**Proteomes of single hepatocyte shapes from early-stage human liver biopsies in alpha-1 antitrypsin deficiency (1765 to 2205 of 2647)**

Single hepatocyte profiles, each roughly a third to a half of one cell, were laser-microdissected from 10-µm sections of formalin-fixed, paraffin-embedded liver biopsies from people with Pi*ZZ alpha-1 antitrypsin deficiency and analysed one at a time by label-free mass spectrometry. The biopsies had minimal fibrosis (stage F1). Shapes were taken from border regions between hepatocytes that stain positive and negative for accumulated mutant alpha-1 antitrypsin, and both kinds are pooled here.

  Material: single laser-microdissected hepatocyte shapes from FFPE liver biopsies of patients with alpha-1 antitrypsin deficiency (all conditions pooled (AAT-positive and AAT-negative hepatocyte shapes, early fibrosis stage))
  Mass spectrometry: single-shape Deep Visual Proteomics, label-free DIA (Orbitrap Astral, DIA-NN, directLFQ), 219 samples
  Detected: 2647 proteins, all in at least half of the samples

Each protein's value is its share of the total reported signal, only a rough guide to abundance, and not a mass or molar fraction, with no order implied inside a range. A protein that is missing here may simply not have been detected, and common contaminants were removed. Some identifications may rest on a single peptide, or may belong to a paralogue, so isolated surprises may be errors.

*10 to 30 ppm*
  AARS2
  ABCB7
  ACP2
  ACTR1A
  AGPS
  ANKFY1
  AP1G1
  ARL8A
  BCAS2
  BPIFA1
  BTF3L4
  BZW1
  C8G
  CAB39
  CAPZA2
  CARS2
  CCDC93
  CDC5L
  CLPB
  CLTB
  CTSH
  CUL4A
  CUL5
  DARS2
  DDC
  DDX42
  DDX6
  DENR
  DNM1L
  DPP9
  DRG1
  DYNC1I2
  EDF1
  EEF1E1
  EI24
  ERMP1
  FECH
  FIS1
  FXR1
  FXYD1
  GCLM
  GET3
  HM13
  HNRNPH2
  ITSN1
  LAD1
  LAMB2
  LONP2
  LSR
  MAGOHB/MAGOH
  MAN2B1
  MRI1
  MTREX
  MYBBP1A
  MYO3B
  NAGLU
  NANS
  NCSTN
  NDRG1
  NDUFS5
  NOP2
  NUDT9
  OGA
  PACSIN2
  PLD3
  PNPLA6
  PRPF40A
  PSPH
  RAP2C
  RBKS
  RBP1
  RMDN1
  RPL30
  SARS2
  SCO2
  SCYL1
  SEC23IP
  SEC24B
  SERPINA4
  SF3A3
  SFXN2
  SGSH
  SLC25A42
  SLC39A11
  SNAP29
  SNRPB/SNRPN
  SNW1
  SNX5
  SPATS2L
  SQSTM1
  SRRM1
  SRSF10
  SSRP1
  TOR1AIP2
  TPP1
  TRIM26
  VPS26B
  VPS36
  WARS1
  XRN2
  ZNF326

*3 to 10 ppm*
  ABCA6
  ABCA8
  ABCB10
  ABCC3
  ABCD4
  ABI1
  ACMSD
  ACOT9
  ACTR5
  ACYP2
  ADD1
  ADSS2
  AGFG1
  AGMO
  AGO1
  AGO2
  AGPAT3
  AGPAT5
  AHSA1
  AIP
  ALG2
  AMBP
  ANP32B
  ANP32E
  AP1M1
  AP2A2
  AP3B1
  APOO
  APPL1
  ARHGDIB
  ARHGEF10L
  ARL3
  ARL6IP4
  ARMT1
  ATP6V0A1
  ATP6V1E1
  ATPAF1
  ATPAF2
  AUP1
  BAG6
  BAIAP2
  BAX
  BNIP1
  BTD
  C1R
  C8A
  CCDC124
  CCDC22
  CCDC47
  CFI
  CHD4
  CHMP2A
  CHP1
  CIAO2A
  CIDEB
  CLMN
  COL12A1
  COLGALT1
  COMMD3
  COPS3
  COPS5
  COPS7A
  COPS8
  COQ7
  CORO1C
  COX7A2L
  CPVL
  CRK
  CROT
  CUL3
  CYP20A1
  CYP2J2
  CZIB
  DCAKD
  DDAH2
  DDX18
  DDX21
  DGLUCY
  DKC1
  DLG1
  DMAC2L
  DNAJB1
  DNAJC8
  DSG2
  DYSF
  ECPAS
  EGFR
  EHD2
  EIF2AK2
  EIF2B4
  EIF2B5
  EIF4G2
  ELMOD2
  ENPP1
  EPB41L2
  EPS15
  ERC1
  ESRP2
  ESRRB
  ETNPPL
  EVA1A
  F11R
  F2
  F7
  FAM107B
  FAM98B
  FAU
  FGL1
  FHL1
  FMO4
  FSAF1
  FUBP3
  GCK
  GHDC
  GIMAP4
  GLG1
  GLUD2
  GMPS
  GNA11
  GNA13
  GNAO1
  GNAQ
  GNPNAT1
  GNS
  GOLGB1
  GPR89A/GPR89B
  GSTM3
  HDDC3
  HDGFL2
  HLA-B
  HNRNPUL1
  HPCAL1
  HS1BP3
  HSD17B7
  IK
  IMPA1
  INPP1
  ITGA5
  ITPRID2
  IWS1
  KANK2
  KIAA1217
  KIF13B
  KLC4
  LAMTOR3
  LBR
  LCLAT1
  LNPK
  LPGAT1
  LRRC40
  LZIC
  MAL2
  MAP2K2
  MAP2K3
  MAPRE1
  MAVS
  ME2
  METAP2
  MIEN1
  MOCS2
  MPDZ
  MRE11
  MRPL11
  MRPL15
  MRPL22
  MRPL46
  MRPS23
  MRPS27
  MRPS28
  MRPS9
  MSRB2
  MT-ND4
  MTAP
  MTARC1
  MTX1
  MYO1E
  NAAA
  NAGS
  NAP1L1
  NDUFA8
  NDUFAF3
  NDUFB1
  NDUFB5
  NDUFB7
  NDUFS4
  NDUFV3
  NENF
  NID1
  NMNAT1
  NPC2
  NSUN2
  NT5DC1
  NUBPL
  NUCKS1
  NUDCD2
  NUDT6
  NUDT8
  NUP155
  NUP210
  NUP62
  OR4K17
  ORMDL3/ORMDL2/ORMDL1
  OTULIN
  OXSM
  P4HA1
  PALM2AKAP2
  PARP9
  PDCD10
  PDCD4
  PDSS2
  PDXDC1
  PEF1
  PEX19
  PFAS
  PFDN2
  PFDN6
  PFKFB1
  PIGR
  PLEKHA6
  PLOD3
  PNPT1
  POFUT1
  POLDIP3
  PPID
  PPM1G
  PPP6R2
  PRODH
  PRPF6
  PTCD3
  PTDSS1
  PTGES2
  PTGR2
  PTGR3
  PTPN11
  PTRHD1
  QKI
  RAB21
  RAB32
  RABGGTA
  RABL3
  RAD50
  RALB
  RANGAP1
  RAP1GDS1
  RBBP4
  RBBP9
  RBM25
  RDH10
  RDH13
  RDH5
  RHOT2
  RILP
  RMND1
  RNASE2
  RNF213
  RPL19
  RPS6KA3
  RRAS
  S100A16
  SAP18
  SART3
  SCPEP1
  SDF4
  SEC11C
  SEC16B
  SEC63
  SEL1L
  SEPHS1
  SF3B6
  SGPL1
  SH3BGRL
  SH3BGRL3
  SH3GL1
  SHFL
  SIPA1
  SLC22A9
  SLC25A15
  SLC43A1
  SLC67A1
  SLCO2B1
  SMU1
  SNAP23
  SNRNP40
  SNX6
  SON
  SORBS3
  SP100
  SPAG9
  SPATA20
  SPCS2
  SRD5A2
  SRSF2
  ST6GAL1
  STIM1
  STRAP
  STX5
  SULT1E1
  SUMO1
  SYNJ2BP
  TAPT1
  TBC1D17
  TBC1D24
  TBC1D9B
  TBL2
  TEX264
  TFG
  TIMM8B
  TINAGL1
  TMCO1
  TMED1
  TMED2
  TMEM126A
  TMEM245
  TMOD3
  TMX2
  TMX4
  TOR1A
  TRIQK
  TRIR
  TRMT10C
  TTPA
  UBA6
  UBQLN1
  UBTF
  UCHL3
  UGT2A3
  USP10
  UTRN
  VAT1
  VKORC1L1
  VPS29
  VTA1
  WBP11
  XPO7
  YARS2
  YES1
  ZFR
  ZNF207
  ZNF324/ZNF324B
  ZNF638